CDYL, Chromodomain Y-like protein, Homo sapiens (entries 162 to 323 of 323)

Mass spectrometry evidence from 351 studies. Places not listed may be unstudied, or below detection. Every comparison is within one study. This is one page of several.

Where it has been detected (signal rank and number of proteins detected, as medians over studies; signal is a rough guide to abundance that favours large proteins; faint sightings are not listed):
• cerebral organoids | #4600 of 7700 (2 studies, 3900 to 5200)
• cancer cell lines | #4400 of 6900 (2 studies, 3700 to 5000)
• SW480 cells | #4700 of 7900 (5 studies, 3400 to 5300)
• SK-MEL-2 cells | #4700 of 8000 (1 study)
• A549 cells (Homo sapiens with Simian adenovirus Y25 with Severe acute respiratory syndrome coronavirus 2) | #4200 of 6400 (1 study)
• osteoblasts | #4400 of 7100 (1 study)
• bone marrow plasma cells | #4100 of 5900 (1 study)
• PL-21 cells | #4000 of 5700 (1 study)
• 1321N1 cells | #5500 of 11000 (1 study)
• leukemic stem/progenitor cells | #4700 of 7800 (1 study)
• lymphoma cell lines | #5100 of 9100 (1 study)
• LS174T cells | #4100 of 6000 (1 study)
• KG-1a cells | #4100 of 6000 (1 study)
• BLM cells | #4700 of 7700 (1 study)
• SKM-1 cells | #4200 of 6000 (1 study)
• Mono-Mac-6 cells | #4200 of 6000 (1 study)
• prostate cancer cells | #5300 of 9600 (1 study)
• colon cancer cells | #4200 of 6100 (1 study)
• cancer-associated fibroblasts | #4300 of 6400 (1 study)
• Calu-3 cells (Homo sapiens with Severe acute respiratory syndrome coronavirus 2) | #4700 of 7400 (1 study)
• MV4-11 cells | #4700 of 7400 (3 studies, 4500 to 5100)
• iPSC-derived midbrain progenitor cells | #4400 of 6700 (1 study)
• DLD-1 cells | #5300 of 9300 (2 studies, 4700 to 5900)
• lentoid bodies | #5100 of 8700 (1 study)
• fibroblasts (Homo sapiens with human cytomegalovirus) | #4500 of 6600 (1 study)
• kidney tubular epithelial cells | #5300 of 9200 (1 study)
• SK-MEL-28 cells | #5700 of 11000 (1 study)
• MCF10A cells | #4800 of 7400 (3 studies, 2700 to 5300)
• ovarian tumor | #5000 of 8100 (2 studies, 4400 to 5600)
• Flp-In 293 cells | #4900 of 7700 (1 study)
• cholangiocytes | #4900 of 7500 (1 study)
• EBC-1 cells | #4700 of 7100 (1 study)
• endothelial colony forming cells | #5100 of 8300 (1 study)
• COR-L24 cells | #5200 of 8500 (1 study)
• SW1990 cells | #4700 of 7000 (1 study)
• liver sinusoidal endothelial cells | #4700 of 6800 (1 study)
• placenta barrier model | #4800 of 7000 (1 study)
• trophectoderm-like cells | #5400 of 8600 (1 study)
• iPSC-derived macrophages | #5500 of 9100 (1 study)
• PSN1 cells | #5500 of 8900 (1 study)
• A2780 cells | #5000 of 7300 (3 studies, 3300 to 5300)
• VCaP cells | #4900 of 7100 (1 study)
• prostate cancer organoids | #4900 of 7100 (1 study)
• PANC-1 cells | #5300 of 8200 (2 studies)
• glioma stem cells | #5400 of 8500 (2 studies, 4800 to 6000)
• LS1034 cells | #5200 of 7900 (1 study)
• colon organoids | #5100 of 7500 (1 study)
• U-87 MG cells | #5300 of 7900 (2 studies, 4700 to 5900)
• Merkel cell carcinoma xenograft tumor (Homo sapiens with Mus musculus) | #6200 of 11000 (1 study)
• SW620 cells | #5400 of 7900 (1 study)
• colorectal tumor | #6400 of 10000 (1 study)
• SNU-C5 cells (Homo sapiens with Escherichia coli) | #6300 of 9100 (1 study)

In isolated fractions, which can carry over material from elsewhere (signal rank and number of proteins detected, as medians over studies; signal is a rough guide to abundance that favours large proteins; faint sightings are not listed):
• foreskin fibroblasts, nucleus | #790 of 4500 (1 study)
• RPE1 cells, chromatin | #1000 of 4600 (1 study)

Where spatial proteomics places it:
• nucleus | NCI-H1568 cells, NCI-H1975 cells, NCI-H2009 cells, NCI-H727 cells, HEK293 cells, iNeurons
• nucleus, including speckles | HCC827 cells, MCF7 cells, NCI-H322 cells, U251 cells
• chromatin | U2OS cells

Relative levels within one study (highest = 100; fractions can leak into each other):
• thyroid cancer cells 100, upper aerodigestive tract cancer cell lines 81, esophagus cancer cell lines 75, endometrium cancer cell lines 74, down to autonomic ganglia cancer cell lines 32
• LCC2 cells 100, HCC1187 cells 92, HCC1954 cells 89, MCF7 cells 84, down to HCC1937 cells 46
• HT-29 cells 100, RKO cells 95, induced pluripotent stem cells 53
• SK-MEL-1 cells 100, RPMI-7951 cells 64, SH-4 cells 48, G-361 cells 47, down to SK-MEL-3 cells 25
• CAL-33 cells 100, HEK293T cells 32, Jurkat cells 24, SK-N-AS cells 20
• HCT116 cells 100, HEK293T cells 71, U2OS cells 67, RPE1 cells 53
• SNU-182 cells 100, HLE cells 80, HLF cells 74, HepG2 cells 65, down to Huh7 cells 18
• MCF7 cells 100, NCI-H1975 cells 96, K562 cells 95, SK-MEL-147 cells 94, down to NCI-H2030 cells 32
• fractions of neural stem cells: nucleus 100, whole 27, cytosol 10

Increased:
• human A1847 ovarian cancer cells | thalidomide-degrader-resistant vs parental | 1.6× (n=4)
• human ASC/TERT1 adipose-derived mesenchymal stem cells carrying an empty vector | osteogenic induction for 14 days vs growth medium (day 0), mock control cells | 2.8× (n=3)
• primary B cells isolated from human peripheral blood and cultured | EBV infection (7 days) vs uninfected | 1.3× (n=3)
• cultured human cells | FBL knockdown vs scrambled control, 48 h | 1.4× (n=3)
• embryoid bodies differentiated from human hi12 iPSCs vs human hi12 induced pluripotent stem cells | embryoid bodies vs iPSCs | 1.7× (n=3)
• human HEK293 wild-type cells | hypoxia (1% O2, 1 week) vs normoxia (21% O2) | 1.6× (n=3)
• human HEK293T cells | NDUFA8 knockout vs wild type | 1.6× (n=3)
• human NGN3-inducible iPSC-derived neurons (NGN3m line) differentiated in culture | day 5 vs day 0 of doxycycline-induced NGN3 differentiation | 1.8× (n=3)
• human Ff-I01 iPSCs differentiated into hepatocyte-like cells in 2D culture | day 7 of differentiation vs day 0 iPSCs | 1.6× (n=3)
• human KGN granulosa tumor cells | PUM2 siRNA vs non-targeting siRNA | 1.5× (n=3)
• early-stage non-small cell lung cancer tumours | large cell neuroendocrine carcinoma vs adenocarcinoma | 1.3× (n=10)
• human OE33 oesophageal adenocarcinoma cells | radioresistant OE33R vs parental radiosensitive OE33P | 1.6× (n=4)
• human high-grade serous ovarian cancer cells | BCL2 inhibitor (72 h) vs DMSO | 7.3× (n=3)
• human PaTu-8902 pancreatic cancer cells | 500 nM brequinar (7 days) vs DMSO | 1.5× (n=3)
• human PaTu-8902 pancreatic cancer cells | 5 uM brequinar (7 days) vs DMSO | 1.4× (n=3)
• human SH-SY5Y neuroblastoma cells | heterozygous USP7 knockout vs wild type, differentiated | 2.6× (n=3)
• tissue-engineered human veins | reconditioning with whole blood vs decellularized | 1.4× (n=15)

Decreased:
• human A375 melanoma cells | gemcitabine (20 nM, 24 h) vs untreated | 1.6× (n=3)
• human A375 melanoma cells | vemurafenib (24 h) vs untreated | 1.5× (n=3)
• human EW-7 Ewing sarcoma cells with doxycycline-inducible EWSR1-FLI1 shRNA | doxycycline-induced EWSR1-FLI1 knockdown vs untreated | 1.8× (n=3)
• human HCC827 lung adenocarcinoma cells | gefitinib-resistant HCC827/GR vs parental HCC827 | 1.9× (n=3)
• human HEK293T cells | cysteine-free medium vs complete medium (24 h) | 1.7× (n=4)
• human HEK293T cells | MG132 vs DMSO in complete medium | 1.7× (n=4)
• human Hs578T breast cancer cells | CD44 siRNA knockdown vs control | 1.4× (n=3)
• human HT-29 colorectal adenocarcinoma cells | 25 µM mitragynine (24 h) vs DMSO vehicle | quantified only in vehicle control (n=5)
• human HT-29 colorectal adenocarcinoma cells | 50 µM mitragynine (24 h) vs DMSO vehicle | 1.6× (n=5)
• NP-40-insoluble fraction of human IMR90 lung fibroblasts | replicative senescent vs proliferative | 1.8× (n=4)
• NP-40-soluble fraction of human IMR90 lung fibroblasts | replicative senescent vs proliferative, both ATP-supplemented | 1.6× (n=4)
• proliferative early-passage human IMR90 lung fibroblasts | Inflachromene (5 days) vs untreated | 1.9× (n=3)
• proliferative early-passage human IMR90 lung fibroblasts | serum starvation (0.01% FBS, 1 day) vs complete medium | 1.6× (n=3)
• human hiPSC-derived Ngn2-induced neurons vs human hiPSCs | Ngn2-induced neurons (18 days) vs hiPSCs | 3.4× (n=2)
• H9 human embryonic stem cells differentiating into induced neurons by NGN2 induction | day 4 vs day 0 of neuronal differentiation | 1.8× (n=2)
• H9 human embryonic stem cells differentiating into induced neurons by NGN2 induction | day 6 vs day 0 of neuronal differentiation | 2.1× (n=2)
• H9 human embryonic stem cells differentiating into induced neurons by NGN2 induction | day 8 vs day 0 of neuronal differentiation | 2.5× (n=2)
• H9 human embryonic stem cells differentiating into induced neurons by NGN2 induction | day 10 vs day 0 of neuronal differentiation | 2.6× (n=2)
• H9 human embryonic stem cells differentiating into induced neurons by NGN2 induction | day 12 vs day 0 of neuronal differentiation | 2.8× (n=2)
• human iPSC-derived cardiomyocytes | day 60 vs day 5 of maturation, wild type | 2.7× (n=3)
• human iPSC-derived cardiomyocytes | day 60 vs day 5 of maturation, cTnC D65A mutant | 1.7× (n=3)
• human iPSC-derived endothelial cells vs human induced pluripotent stem cells | iPSC-derived endothelial cells (day 21) vs undifferentiated iPSCs | 2.6× (n=3)
• human KOLF2.1J iPSCs differentiated into neurons in culture | day 10 of neuronal differentiation vs undifferentiated iPSCs | 1.6× (n=5)
• human KOLF2.1J iPSCs differentiated into neurons in culture | day 14 of neuronal differentiation vs undifferentiated iPSCs | 1.5× (n=5)
• human Ff-I01 iPSCs differentiated into hepatocyte-like cells in 2D culture | day 13 of differentiation vs day 0 iPSCs | 1.6× (n=3)
• human Ff-I01 iPSCs differentiated into hepatocyte-like cells in 2D culture | day 17 of differentiation vs day 0 iPSCs | 2.2× (n=2)
• human Ff-I01 iPSCs differentiated into hepatocyte-like cells in 2D culture | day 21 of differentiation vs day 0 iPSCs | 3× (n=3)
• human JeKo-1 mantle cell lymphoma cells with CRISPR activation | RNF19B activation vs non-targeting control, both after CTL019 CAR-T cells | 1.7× (n=3)
• human K029A melanoma cells | chronic BRAF-inhibitor resistant vs parental, both DMSO-treated | 2.8× (n=3)
• human LNCaP cells grown in charcoal-stripped serum medium | 10 nM R1881 vs ethanol vehicle | 1.9× (n=3)
• human MDA-MB-231 breast cancer cells | palbociclib (7 days) vs DMSO, in serum-containing medium | 1.6× (n=2)
• human MDA-MB-231 breast cancer cells | palbociclib (7 days) vs DMSO, serum-free medium for the last 24 h | 1.4× (n=3)
• human MHH-ES-1 Ewing sarcoma cells with doxycycline-inducible EWSR1-FLI1 shRNA | doxycycline-induced EWSR1-FLI1 knockdown vs untreated | 2.1× (n=3)
• human PANC-1 pancreatic cancer cells | RMC-7977 (168 h) vs DMSO | 1.9× (n=3)
• pancreatic cells differentiated in vitro from human embryonic stem cell line HUES8 | day 59 duct-like organoids vs day 13 pancreatic progenitors | 1.7× (n=3)
• human ReNcell neural stem cells differentiated into neurons | day 3 vs day 0 of neuronal induction, 2D culture | 1.5× (n=2)
• human ReNcell neural stem cells differentiated into neurons | day 8 vs day 0 of neuronal induction, 2D culture | 1.7× (n=2)
• human ReNcell neural stem cells differentiated into neurons | day 18 vs day 0 of neuronal induction, 2D culture | 1.5× (n=2)
• in vitro differentiated human SGBS adipocytes | 10 µM TBBPA vs DMSO (8 days) | 1.6× (n=4)
• human SH-SY5Y neuroblastoma cells | differentiated vs undifferentiated, wild type | 1.8× (n=3)
• human SH-SY5Y neuroblastoma cells | differentiation for 10 days vs undifferentiated, wild type | 2.1× (n=3)
• PMA-differentiated human THP-1 macrophages vs human THP-1 cells | PMA-differentiated M0 macrophages vs undifferentiated THP-1 monocytes | 1.6× (n=3)
• human WI-38 fibroblast cells | aging vs control | 1.9×

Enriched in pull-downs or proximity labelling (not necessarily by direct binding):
• anti-p62 immunoprecipitates from human A549 cells vs IgG control immunoprecipitates from human A549 cells | p62 pull-down vs IgG control, untreated cells | 8.2× (n=4)
• anti-FLAG pull-downs from human HAP1 cells | HDAC1-FLAG pull-down vs control pull-down | 390× (n=3)
• streptavidin pull-downs from human HEK293 cells | EHMT2-BirA*Flag pull-down vs BirA*Flag alone | quantified only in EHMT2 BioID (n=3)
• streptavidin pull-downs from human HEK293T cells transiently expressing BirA* fusion proteins | HDAC1-BirA* pull-down vs BirA*-NLS | 4.1× (n=3)
• streptavidin pull-downs of biotinylated proteins from human HEK293T cells expressing miniTurbo fusions | MAFG miniTurbo pull-down (DMSO) vs NLS-miniTurbo control | quantified only in MAFG DMSO (n=2)
• streptavidin pull-downs after antibody-targeted ProtA-Turbo biotinylation in human MCF7 cells | H3K9me3-targeted ProtA-Turbo vs IgG-targeted control | 8.7× (n=3)
• streptavidin pull-downs of biotinylated proteins from human RKO cells expressing TurboID-TRIM52 vs streptavidin pull-downs of biotinylated proteins from human RKO cells expressing TurboID-EGFP | TurboID-TRIM52 pull-down vs TurboID-EGFP pull-down, both untreated | 5.2× (n=3)
• streptavidin pull-downs after antibody-targeted ProtA-Turbo biotinylation in human U937 cells | H3K9me3-targeted ProtA-Turbo vs IgG-targeted control | 2.5× (n=3)

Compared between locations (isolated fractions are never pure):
• Homo sapiens CD4+ T cells | nucleus vs cytosol, resting cells | 9.4× higher (n=3)
• Homo sapiens HEK293F cells | nuclear fraction vs cytoplasmic fraction | quantified only in nucleus input (n=4)
• Homo sapiens | HT-29 cells vs iPSCs | 1.9× higher (n=3)
• human neural stem cells | nucleus vs whole cell input | 3.4× higher (n=4)
• human neural stem cells | nucleus vs cytosol | 8.3× higher (n=4)
• Homo sapiens | RKO cells vs iPSCs | 1.8× higher (n=3)

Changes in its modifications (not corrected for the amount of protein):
• K508 acetylation (Q9Y232): human HAP1 cells | HDAC3 knockout with catalytically inactive HDAC3 vs wild type | 1.4× higher (n=3)
• K575 acetylation (Q9Y232): human HAP1 cells | HDAC3 knockout with catalytically inactive HDAC3 vs wild type | 1.3× higher (n=3)
• S129 phosphorylation (Q9Y232): human pluripotent stem cells differentiating into cerebral organoids | 1 day vs 0 min of differentiation | 1.8× higher (n=4)
• S129 phosphorylation (Q9Y232): human pluripotent stem cells differentiating into cerebral organoids | 4 days vs 0 min of differentiation | 3.5× higher (n=4)
• S129 phosphorylation (Q9Y232): human pluripotent stem cells differentiating into cerebral organoids | 8 days vs 0 min of differentiation | 3.6× higher (n=4)
• S149 phosphorylation (Q9Y232): human PANC-1 pancreatic carcinoma cells | vvDD-IL2 vaccinia virus infection vs mock | 1.3× lower (n=4)
• S201 phosphorylation (Q9Y232): human cardiac myocytes (HCM) in culture | 10% serum (10 min) vs untreated | 2.3× higher (n=4)
• S201 phosphorylation (Q9Y232): human Jurkat T cells | activation for 6 h vs unstimulated | 3.6× higher (n=3)
• S201 phosphorylation (Q9Y232): human MCF-7 breast cancer cells | FGF4 (1 h) vs untreated | 1.8× higher (n=3)
• S201 phosphorylation (Q9Y232): human MDA-MB-231 breast cancer cells | 500 nM HSND80 (24 h) vs DMSO | 2.7× lower (n=4)
• S201 phosphorylation (Q9Y232): human RPE-1 retinal pigment epithelial cells | DYRK1A(WT)-SFB overexpression vs parental | 1.6× lower (n=4)
• S201 phosphorylation (Q9Y232): human RPE-1 retinal pigment epithelial cells | kinase-dead DYRK1A(K188R)-SFB vs wild-type DYRK1A-SFB overexpression | 1.8× higher (n=4)
• S201 phosphorylation (Q9Y232): human skin-derived mast cells cultured from skin | SCF (8 min) vs untreated | 3.3× higher (n=3)
• S216 phosphorylation (Q9Y232): human MCF-7 breast cancer cells | FGF4 (1 h) vs untreated | 1.8× lower (n=3)
• S216 phosphorylation (Q9Y232): human MIA PaCa-2 pancreatic cancer cells | MRTX1257 (24 h) vs DMSO | 1.5× lower (n=4)
• S216 phosphorylation (Q9Y232): human OVCAR5 ovarian cancer cells | cisplatin for 24 h vs untreated, V5 control cells | 1.5× lower (n=4)
• S216 phosphorylation (Q9Y232): human U251 glioblastoma cells | 10 µM ALGERNON (72 h) vs untreated | 1.6× higher (n=4)
• S88 phosphorylation (Q9Y232): human SW-480 colorectal adenocarcinoma cells | LB-100 (4 µM, 12 h) vs untreated | 1.7× lower (n=4)
• T128 phosphorylation (Q9Y232): human pluripotent stem cells differentiating into cerebral organoids | 1 day vs 0 min of differentiation | 1.9× higher (n=4)
• T128 phosphorylation (Q9Y232): human pluripotent stem cells differentiating into cerebral organoids | 4 days vs 0 min of differentiation | 3.4× higher (n=4)
• T128 phosphorylation (Q9Y232): human pluripotent stem cells differentiating into cerebral organoids | 8 days vs 0 min of differentiation | 3.6× higher (n=4)